**Chlorocebus sabaeus CNPY2, Canopy FGF signaling regulator 2 [A0A0D9QYR0]**

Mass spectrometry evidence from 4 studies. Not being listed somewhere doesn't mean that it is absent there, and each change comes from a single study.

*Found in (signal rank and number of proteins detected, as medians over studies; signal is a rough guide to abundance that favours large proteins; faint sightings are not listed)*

  COS-7 cells  rank 720 of 7900 (1 study)
  Vero E6 cells (Chlorocebus sabaeus with Severe acute respiratory syndrome coronavirus 2)  rank 980 of 4400 (3 studies, 920 to 1600)
  Vero E6 cells  rank 1700 of 6100 (1 study)